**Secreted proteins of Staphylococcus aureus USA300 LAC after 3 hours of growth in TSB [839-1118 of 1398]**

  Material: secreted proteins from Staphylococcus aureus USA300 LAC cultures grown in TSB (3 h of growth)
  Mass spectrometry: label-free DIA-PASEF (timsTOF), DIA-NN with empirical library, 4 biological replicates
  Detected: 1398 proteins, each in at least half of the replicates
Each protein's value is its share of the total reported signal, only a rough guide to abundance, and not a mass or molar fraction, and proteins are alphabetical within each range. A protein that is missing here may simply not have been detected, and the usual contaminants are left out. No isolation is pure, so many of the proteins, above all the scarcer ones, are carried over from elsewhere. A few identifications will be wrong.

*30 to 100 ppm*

| Gene | Accession | Description |
| --- | --- | --- |
| aldA2 | A0A0H2XFU7 | Aldehyde dehydrogenase |
| argG | Q2FIB4 | Argininosuccinate synthase |
| aroA | Q2FGX6 | 3-phosphoshikimate 1-carboxyvinyltransferase |
| arsC | Q2FFW6 | Arsenate reductase |
| arsR | A0A0H2XG84 | Transcriptional repressor, ArsR family |
| atpB | Q2FF18 | ATP synthase subunit a |
| atpC | Q2FF25 | ATP synthase epsilon chain |
| azo1 | Q2FJ80 | FMN-dependent NADPH-azoreductase |
| bshC | Q2FHR0 | Putative cysteine ligase BshC |
| budA | A0A0H2XGE8 | Alpha-acetolactate decarboxylase |
| cdd | A0A0H2XFN0 | Cytidine deaminase |
| cinA | A0A0H2XEJ4 | Putative competence-damage inducible protein |
| copZ | Q2FDU9 | Copper chaperone CopZ |
| cshB | A0A0H2XIF9 | DEAD-box ATP-dependent RNA helicase CshB |
| dnaI | A0A0H2XJA9 | Primosomal protein DnaI |
| dnaX | A0A0H2XIT2 | DNA-directed DNA polymerase |
| est | A0A0H2XJL0 | Carboxylesterase |
| femA | A0A0H2XGV7 | Aminoacyltransferase FemA |
| fhuA | A0A0H2XEK5 | Ferrichrome transport ATP-binding protein fhuA |
| folC | A0A0H2XDV3 | Dihydrofolate synthase/folylpolyglutamate synthase |
| fruB | A0A0H2XHH7 | Tagatose-6-phosphate kinase |
| galM | A0A0H2XJ40 | Aldose 1-epimerase |
| gatD | A0A0H2XJQ7 | Lipid II isoglutaminyl synthase (glutamine-hydrolyzing) subunit GatD |
| gcvH | Q2FII7 | Glycine cleavage system H protein |
| glnR | A0A0H2XEP9 | Glutamine synthetase repressor |
| glpP | A0A0H2XJE4 | Glycerol uptake operon antiterminator regulatory protein |
| graR | Q2FIY0 | Response regulator protein GraR |
| hemE | Q2FFR2 | Uroporphyrinogen decarboxylase |
| hlgC | A0A0H2XFL0 | Gamma-hemolysin component C |
| hutG | Q2FEG2 | Formimidoylglutamase |
| isdI | Q2FK96 | Heme oxygenase (staphylobilin-producing) 2 |
| kdpC | Q2FF50 | Potassium-transporting ATPase KdpC subunit |
| lctP | A0A0H2XEN8 | L-lactate permease |
| lyrA | Q2FEG1 | Lysostaphin resistance protein A |
| lysA | A0A0H2XFD9 | Diaminopimelate decarboxylase |
| mcsB | Q2FJB6 | Protein-arginine kinase |
| menD | Q2FI34 | 2-succinyl-5-enolpyruvyl-6-hydroxy-3-cyclohexene-1-carboxylate synthase |
| metE | Q2FJQ7 | 5-methyltetrahydropteroyltriglutamate--homocysteine methyltransferase |
| metN2 | Q2FII2 | Methionine import ATP-binding protein MetN 2 |
| mgt | Q2FFM1 | Monofunctional glycosyltransferase |
| miaB | Q2FHE6 | tRNA-2-methylthio-N(6)-dimethylallyladenosine synthase |
| moaC | Q2FEL8 | Cyclic pyranopterin monophosphate synthase |
| moaE | A0A0H2XJJ5 | Molybdopterin synthase catalytic subunit |
| mraZ | Q2FHQ9 | Transcriptional regulator MraZ |
| mscL | Q2FH87 | Large-conductance mechanosensitive channel |
| msrA | A0A0H2XGS1 | Peptide methionine sulfoxide reductase MsrA |
| murI | Q2FHT1 | Glutamate racemase |
| murT | A0A0H2XFN5 | Lipid II isoglutaminyl synthase (glutamine-hydrolyzing) subunit MurT |
| mvaD | A0A0H2XIV6 | diphosphomevalonate decarboxylase |
| mvk | A0A0H2XHE9 | mevalonate kinase |
| nadK | Q2FI70 | NAD kinase |
| nnrD | A0A0H2XDS1 | ADP-dependent (S)-NAD(P)H-hydrate dehydratase |
| odhA | Q2FH25 | 2-oxoglutarate dehydrogenase E1 component |
| odhB | Q2FH26 | Dihydrolipoyllysine-residue succinyltransferase component of 2-oxoglutarate dehydrogenase complex |
| opuCa | A0A0H2XHM3 | Quaternary amine transport ATP-binding protein |
| parC | A0A0H2XDR6 | DNA topoisomerase 4 subunit A |
| parE | A0A0H2XFT3 | DNA topoisomerase 4 subunit B |
| pckA | Q2FFV5 | Phosphoenolpyruvate carboxykinase (ATP) |
| perR | Q2FFN4 | Peroxide-responsive repressor PerR |
| pgcA | Q2FE11 | Phosphoglucomutase |
| phoH | A0A0H2XI11 | PhoH-like protein |
| polA | A0A0H2XGR4 | DNA polymerase I |
| potA | Q2FHY1 | Spermidine/putrescine import ATP-binding protein PotA |
| prmA | Q2FGE5 | Ribosomal protein L11 methyltransferase |
| pstS | Q2FH48 | Phosphate-binding protein PstS |
| recN | A0A0H2XGI0 | DNA repair protein RecN |
| rho | A0A0H2XGJ3 | Transcription termination factor Rho |
| ribBA | A0A0H2XH77 | Riboflavin biosynthesis protein RibBA |
| ribF | A0A0H2XHC3 | Riboflavin biosynthesis protein |
| rnr | A0A0H2XHF1 | Ribonuclease R |
| rpsR | Q2FJP6 | Small ribosomal subunit protein bS18 |
| rsmA | Q2FJE9 | Ribosomal RNA small subunit methyltransferase A |
| sarZ | Q2FEB2 | HTH-type transcriptional regulator SarZ |
| SAUSA300_0023 | A0A0H2XER1 | YycI protein |
| SAUSA300_0089 | A0A0H2XGZ4 | tRNA-dihydrouridine synthase |
| SAUSA300_0172 | A0A0H2XGJ8 | Uncharacterized protein |
| SAUSA300_0176 | A0A0H2XGU9 | ABC transporter, permease protein |
| SAUSA300_0179 | A0A0H2XFP0 | Formate dehydrogenase |
| SAUSA300_0215 | A0A0H2XFV0 | Isoprenylcysteine carboxyl methyltransferase family protein |
| SAUSA300_0266 | A0A0H2XIJ2 | Uncharacterized protein |
| SAUSA300_0283 | A0A0H2XEV3 | Type VII secretion system protein EssC |
| SAUSA300_0308 | A0A0H2XFL7 | Putative hemin transport system permease protein HrtB |
| SAUSA300_0321 | A0A0H2XFI2 | BD-FAE-like domain-containing protein |
| SAUSA300_0325 | A0A0H2XG03 | Glycine cleavage H-protein |
| SAUSA300_0329 | A0A0H2XG46 | Putative oxidoreductase |
| SAUSA300_0352 | A0A0H2XH88 | ABC transporter, ATP-binding protein |
| SAUSA300_0362 | A0A0H2XJS2 | Mechanosensitive ion channel family protein |
| SAUSA300_0382 | A0A0H2XGF4 | L-cystine uptake protein TcyP |
| SAUSA300_0398 | A0A0H2XEA8 | Exotoxin |
| SAUSA300_0417 | Q2FJJ8 | Uncharacterized lipoprotein SAUSA300_0417 |
| SAUSA300_0418 | Q2FJJ7 | Uncharacterized lipoprotein SAUSA300_0418 |
| SAUSA300_0440 | A0A0H2XIF0 | MutT/nudix family protein |
| SAUSA300_0512 | A0A0H2XH87 | PIN domain protein |
| SAUSA300_0518 | A0A0H2XF92 | NYN domain-containing protein |
| SAUSA300_0526 | A0A0H2XI40 | Methyltransferase small domain |
| SAUSA300_0534 | A0A0H2XE49 | Amidohydrolase |
| SAUSA300_0538 | Q2FJ87 | Uncharacterized epimerase/dehydratase SAUSA300_0538 |
| SAUSA300_0541 | A0A0H2XHX5 | Deoxynucleoside kinase family protein |
| SAUSA300_0542 | A0A0H2XGW9 | Deoxynucleoside kinase family protein |
| SAUSA300_0574 | A0A0H2XEZ9 | phosphomevalonate kinase |
| SAUSA300_0592 | A0A0H2XE39 | Uncharacterized protein |
| SAUSA300_0593 | A0A0H2XIK9 | Cytosolic protein |
| SAUSA300_0630 | A0A0H2XKC5 | ABC transporter, ATP-binding protein |
| SAUSA300_0637 | A0A0H2XFB7 | phosphoenolpyruvate--glycerone phosphotransferase |
| SAUSA300_0683 | A0A0H2XH29 | Transcriptional regulator, DeoR family |
| SAUSA300_0696 | A0A0H2XFD7 | 6-carboxy-5,6,7,8-tetrahydropterin synthase |
| SAUSA300_0709 | A0A0H2XJ65 | Putative 5'(3')-deoxyribonucleotidase |
| SAUSA300_0725 | A0A0H2XHU8 | Bacillithiol system redox-active protein YtxJ |
| SAUSA300_0733 | A0A0H2XED7 | DegV family protein |
| SAUSA300_0785 | A0A0H2XEG8 | Acetyltransferase, GNAT family |
| SAUSA300_0788 | A0A0H2XFZ3 | Nitroreductase family protein |
| SAUSA300_0793 | A0A0H2XEM2 | DUF1963 domain-containing protein |
| SAUSA300_0803 | A0A0H2XGM4 | Transcriptional regulator, Cro/CI family |
| SAUSA300_0809 | A0A0H2XIZ8 | Putative DNA primase |
| SAUSA300_0831 | A0A0H2XHL7 | Cytosolic protein |
| SAUSA300_0858 | A0A0H2XF46 | S1 motif domain-containing protein |
| SAUSA300_0874 | A0A0H2XKJ0 | Cof-type HAD-IIB family hydrolase |
| SAUSA300_0882 | A0A0H2XK62 | YbhB/YbcL family Raf kinase inhibitor-like protein |
| SAUSA300_0905 | A0A0H2XGC0 | Putative adenylate cyclase |
| SAUSA300_0925 | A0A0H2XHT6 | 5' nucleotidase family protein |
| SAUSA300_0939 | A0A0H2XFE7 | Glycosyl transferase, group 1 family protein |
| SAUSA300_0943 | A0A0H2XJX3 | Acetyltransferase, GNAT family family |
| SAUSA300_0997 | Q2FHY3 | UPF0223 protein SAUSA300_0997 |
| SAUSA300_1007 | A0A0H2XHI3 | Inositol monophosphatase family protein |
| SAUSA300_1026 | A0A0H2XHU7 | DUF177 domain-containing protein |
| SAUSA300_1036 | A0A0H2XGX1 | RNA methyltransferase, TrmH family |
| SAUSA300_1042 | A0A0H2XK06 | DNA polymerase beta |
| SAUSA300_1135 | A0A0H2XHP3 | Putative membrane protein |
| SAUSA300_1223 | A0A0H2XHQ5 | NERD domain-containing protein |
| SAUSA300_1226 | A0A0H2XHR4 | Homoserine dehydrogenase |
| SAUSA300_1247 | A0A0H2XFE3 | Thioesterase domain-containing protein |
| SAUSA300_1248 | Q2FH83 | Uncharacterized protein SAUSA300_1248 |
| SAUSA300_1252 | A0A0H2XIN9 | Amino acid carrier protein |
| SAUSA300_1258 | A0A0H2XGH6 | Tautomerase |
| SAUSA300_1299 | Q2FH32 | TelA-like protein SAUSA300_1299 |
| SAUSA300_1312 | A0A0H2XFM8 | Acetyltransferase, GNAT family |
| SAUSA300_1350 | A0A0H2XE84 | NTP pyrophosphohydrolase MazG-like domain-containing protein |
| SAUSA300_1354 | A0A0H2XHL1 | Uncharacterized protein |
| SAUSA300_1458 | A0A0H2XE76 | Glyoxalase family protein |
| SAUSA300_1470 | A0A0H2XF90 | Farnesyl diphosphate synthase |
| SAUSA300_1478 | A0A0H2XHH5 | Putative lipoprotein |
| SAUSA300_1479 | A0A0H2XKI5 | Transposon-related protein |
| SAUSA300_1505 | A0A0H2XDD9 | Metallo-beta-lactamase domain-containing protein |
| SAUSA300_1516 | A0A0H2XGM6 | ABC transporter, ATP-binding protein |
| SAUSA300_1556 | A0A0H2XFA5 | Putative GTP-binding protein |
| SAUSA300_1569 | A0A0H2XFW4 | Peptidase, U32 family |
| SAUSA300_1570 | A0A0H2XFF2 | Peptidase, U32 family |
| SAUSA300_1574 | Q2FGA9 | UPF0297 protein SAUSA300_1574 |
| SAUSA300_1577 | A0A0H2XJ15 | TPR domain protein |
| SAUSA300_1579 | A0A0H2XKI8 | cysteine desulfurase |
| SAUSA300_1687 | A0A0H2XK12 | FtsK/SpoIIIE family protein |
| SAUSA300_1706 | A0A0H2XJI3 | Radical SAM core domain-containing protein |
| SAUSA300_1809 | A0A0H2XHA7 | Putative membrane protein |
| SAUSA300_1857 | A0A0H2XGK6 | Cytosolic protein |
| SAUSA300_1864 | A0A0H2XEN6 | Putative membrane protein |
| SAUSA300_1906 | A0A0H2XF63 | DUF4097 domain-containing protein |
| SAUSA300_1923 | A0A0H2XEB4 | Autolysin |
| SAUSA300_1970 | A0A0H2XFR8 | Putative exonuclease |
| SAUSA300_1978 | A0A0H2XGM1 | Ferric hydroxamate receptor |
| SAUSA300_1986 | A0A0H2XDT0 | Nitroreductase family protein |
| SAUSA300_2004 | A0A0H2XFJ4 | Gcp-like domain-containing protein |
| SAUSA300_2083 | A0A0H2XDE9 | Acetyltransferase, GNAT family |
| SAUSA300_2086 | A0A0H2XHY5 | Uncharacterized protein |
| SAUSA300_2093 | A0A0H2XHE0 | DUF393 domain-containing protein |
| SAUSA300_2100 | A0A0H2XJU8 | Lytic regulatory protein |
| SAUSA300_2163 | Q2FES9 | Uncharacterized hydrolase SAUSA300_2163 |
| SAUSA300_2236 | A0A0H2XI18 | Acyl-CoA dehydrogenase |
| SAUSA300_2246 | A0A0H2XKI4 | YokE-like PH domain-containing protein |
| SAUSA300_2255 | A0A0H2XIU2 | Monooxygenase family protein |
| SAUSA300_2271 | A0A0H2XII0 | Phosphosugar-binding transcriptional regulator |
| SAUSA300_2287 | A0A0H2XI61 | Putative membrane protein |
| SAUSA300_2297 | A0A0H2XIR9 | Uncharacterized protein |
| SAUSA300_2330 | A0A0H2XE91 | DUF3139 domain-containing protein |
| SAUSA300_2332 | A0A0H2XH81 | Heat shock protein |
| SAUSA300_2350 | A0A0H2XFK1 | Activator of Hsp90 ATPase homologue 1/2-like C-terminal domain-containing protein |
| SAUSA300_2394 | A0A0H2XKF5 | YdhG-like domain-containing protein |
| SAUSA300_2401 | A0A0H2XJD8 | Endoribonuclease YoeB |
| SAUSA300_2432 | A0A0H2XH98 | 8-oxo-dGTP diphosphatase |
| SAUSA300_2468 | A0A0H2XHS3 | Acetyltransferase, GNAT family |
| SAUSA300_2483 | A0A0H2XH90 | 3-hydroxy-3-methylglutaryl coenzyme A reductase |
| SAUSA300_2516 | A0A0H2XFC8 | Oxidoreductase, short chain dehydrogenase/reductase family |
| SAUSA300_2547 | A0A0H2XFT0 | HTH-type transcriptional regulator |
| SAUSA300_2554 | A0A0H2XGT3 | assimilatory sulfite reductase (NADPH) |
| SAUSA300_2556 | A0A0H2XHJ6 | ABC transporter protein |
| SAUSA300_2580 | A0A0H2XFN8 | Isochorismatase family protein |
| SAUSA300_2643 | A0A0H2XG42 | Putative chromosome partioning protein, ParB family |
| sbcC | Q2FH88 | Nuclease SbcCD subunit C |
| secY | A0A0H2XIA9 | Protein translocase subunit SecY |
| set7 | A0A0H2XI97 | Exotoxin 7 |
| smc | A0A0H2XG00 | Chromosome partition protein Smc |
| spxA | A0A0H2XFF6 | Global transcriptional regulator Spx |
| srrA | A0A0H2XI68 | Transcriptional regulatory protein SrrA |
| tagH | Q2FJ01 | Teichoic acids export ATP-binding protein TagH |
| tarI | A0A0H2XIF7 | Ribitol-5-phosphate cytidylyltransferase |
| tcaR | A0A0H2XDW4 | Transcriptional regulator TcaR |
| tetR | A0A0H2XEA4 | Biofilm operon icaADBC HTH-type negative transcriptional regulator IcaR |
| ureE | Q2FEK2 | Urease accessory protein UreE |
| yidC | Q2FF36 | Membrane protein insertase YidC |

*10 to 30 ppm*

| Gene | Accession | Name |
| --- | --- | --- |
| argR | Q2FGL3 | Arginine repressor |
| aroD | Q2FIJ1 | 3-dehydroquinate dehydratase |
| coaBC | A0A0H2XFW7 | Coenzyme A biosynthesis bifunctional protein CoaBC |
| dltC | Q2FIE1 | D-alanyl carrier protein |
| dnaB | A0A0H2XFI1 | Replicative DNA helicase |
| gcvPA | Q2FGI6 | Probable glycine dehydrogenase (decarboxylating) subunit 1 |
| hemG | A0A0H2XFK8 | Coproporphyrinogen III oxidase |
| hisC | Q2FIR7 | Histidinol-phosphate aminotransferase |
| hutU | A0A0H2XDW3 | Urocanate hydratase |
| ilvD | Q2FF71 | Dihydroxy-acid dehydratase |
| manA | A0A0H2XE87 | Mannose-6-phosphate isomerase |
| mnhA1 | Q2FIC3 | Na(+)/H(+) antiporter subunit A1 |
| moaA | Q2FEM4 | GTP 3',8-cyclase |
| mutS2 | Q2FHT7 | Endonuclease MutS2 |
| opuCc | A0A0H2XIQ0 | Glycine betaine/carnitine/choline ABC transporter |
| panC | Q2FDR1 | Pantothenate synthetase |
| pnbA | A0A0H2XHF0 | Carboxylic ester hydrolase |
| pyrD | A0A0H2XFW6 | Dihydroorotate dehydrogenase (quinone) |
| queH | A0A0H2XIP6 | Epoxyqueuosine reductase QueH |
| rot | A0A0H2XFX7 | HTH-type transcriptional regulator rot |
| ruvA | Q2FG85 | Holliday junction branch migration complex subunit RuvA |
| saeS | Q2FIT5 | Histidine protein kinase SaeS |
| SAUSA300_0022 | A0A0H2XID8 | YycH protein |
| SAUSA300_0105 | A0A0H2XH30 | Peptidase, M20/M25/M40 family |
| SAUSA300_0205 | Q2FK59 | Uncharacterized protein SAUSA300_0205 |
| SAUSA300_0219 | A0A0H2XH19 | Putative iron compound A C transporter, iron compound-binding protein |
| SAUSA300_0248 | A0A0H2XKA0 | Putative teichoic acid biosynthesis protein F |
| SAUSA300_0373 | A0A0H2XH76 | Uncharacterized protein |
| SAUSA300_0411 | Q2FJK3 | Uncharacterized lipoprotein SAUSA300_0411 |
| SAUSA300_0416 | Q2FJJ9 | Uncharacterized lipoprotein SAUSA300_0416 |
| SAUSA300_0463 | A0A0H2XF94 | Initiation-control protein YabA |
| SAUSA300_0508 | A0A0H2XEU5 | Excinuclease ABC subunit B |
| SAUSA300_0557 | A0A0H2XIY3 | HAD-superfamily hydrolase, subfamily IA, variant 1 |
| SAUSA300_0590 | A0A0H2XDU3 | FMN-dependent NADPH-azoreductase |
| SAUSA300_0620 | A0A0H2XHW1 | ABC transporter ATP-binding protein |
| SAUSA300_0636 | A0A0H2XGF3 | Dihydroxyacetone kinase, DhaK subunit |
| SAUSA300_0687 | A0A0H2XI09 | Putative hemolysin |
| SAUSA300_0711 | Q2FIR4 | Putative lipid kinase SAUSA300_0711 |
| SAUSA300_0748 | Q2FIM8 | Nucleotide-binding protein SAUSA300_0748 |
| SAUSA300_0771 | A0A0H2XHJ1 | Acetyltransferase, GNAT family |
| SAUSA300_0981 | A0A0H2XDU9 | Class I SAM-dependent rRNA methyltransferase |
| SAUSA300_1003 | A0A0H2XJD9 | Uncharacterized protein |
| SAUSA300_1057 | A0A0H2XJ11 | Uncharacterized protein |
| SAUSA300_1100 | A0A0H2XGD0 | PhnB-like domain-containing protein |
| SAUSA300_1161 | A0A0H2XE67 | Ribosomal protein L7Ae |
| SAUSA300_1175 | A0A0H2XIU5 | Uncharacterized protein |
| SAUSA300_1231 | A0A0H2XDZ6 | Gamma-aminobutyrate permease |
| SAUSA300_1326 | A0A0H2XHF9 | Putative cell wall enzyme EbsB |
| SAUSA300_1333 | A0A0H2XKF4 | Dynamin N-terminal domain-containing protein |
| SAUSA300_1334 | A0A0H2XFR3 | Putative membrane protein |
| SAUSA300_1335 | A0A0H2XFD4 | DUF4889 domain-containing protein |
| SAUSA300_1342 | A0A0H2XE88 | YpoC-like domain-containing protein |
| SAUSA300_1349 | A0A0H2XIE0 | Glycosyl transferase, group 1 family protein |
| SAUSA300_1449 | A0A0H2XHE8 | MutT/nudix family protein |
| SAUSA300_1519 | A0A0H2XFY8 | GTP cyclohydrolase 1 type 2 homolog |
| SAUSA300_1524 | A0A0H2XEM9 | CBS domain pair protein |
| SAUSA300_1557 | A0A0H2XJC7 | Hydrolase, HAD-superfamily, subfamily IIIA |
| SAUSA300_1580 | A0A0H2XF54 | Bacterial luciferase family protein |
| SAUSA300_1669 | A0A0H2XJX6 | Aminotransferase, class V |
| SAUSA300_1780 | A0A0H2XIL8 | Serine hydrolase family protein |
| SAUSA300_1798 | A0A0H2XHP5 | DNA-binding response regulator |
| SAUSA300_1892 | Q2FFI4 | UPF0316 protein SAUSA300_1892 |
| SAUSA300_1971 | A0A0H2XJC8 | Endoribonuclease MazF |
| SAUSA300_1987 | A0A0H2XHP6 | Hydrolase, carbon-nitrogen family |
| SAUSA300_1997 | A0A0H2XHK7 | UPF0033 domain-containing protein |
| SAUSA300_2040 | A0A0H2XGV0 | Putative membrane protein |
| SAUSA300_2065 | A0A0H2XE45 | UDP-N-acetylglucosamine 2-epimerase (non-hydrolyzing) |
| SAUSA300_2159 | A0A0H2XFJ6 | Aldo/keto reductase family protein |
| SAUSA300_2288 | A0A0H2XIB6 | ABC transporter, ATP-binding protein |
| SAUSA300_2316 | A0A0H2XGV3 | Acetyltransferase, GNAT family |
| SAUSA300_2422 | Q2FE21 | Uncharacterized oxidoreductase SAUSA300_2422 |
| SAUSA300_2431 | A0A0H2XK17 | Putative helicase |
| SAUSA300_2459 | A0A0H2XHV0 | Transcriptional regulator, MarR family |
| SAUSA300_2513 | A0A0H2XFM0 | NmrA-like domain-containing protein |
| scpB | Q2FGN8 | Segregation and condensation protein B |
| sun | A0A0H2XI89 | 16S rRNA (cytosine(967)-C(5))-methyltransferase |
| tag | A0A0H2XEA5 | DNA-3-methyladenine glycosidase |
| tagG | A0A0H2XIF1 | Transport permease protein |
| trkA | A0A0H2XI70 | Potassium uptake protein |
| ung | Q2FJ62 | Uracil-DNA glycosylase |
| uppS | A0A0H2XGF2 | Isoprenyl transferase |
| ureG | Q2FEK0 | Urease accessory protein UreG |